DPCD Protein DPCD, Sus scrofa

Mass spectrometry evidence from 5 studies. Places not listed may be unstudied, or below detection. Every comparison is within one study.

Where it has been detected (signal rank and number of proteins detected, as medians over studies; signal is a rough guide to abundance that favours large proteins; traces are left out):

- endometrium [no. 1800 of 5100 (1 study)]
- pituitary gland [no. 2100 of 6400 (1 study)]
- pancreatic ductal organoids [no. 2900 of 8300 (1 study)]
- cerebral cortex [no. 3000 of 4600 (1 study)]
- caudate nucleus [no. 3500 of 5100 (1 study)]
- liver [no. 3900 of 5600 (1 study)]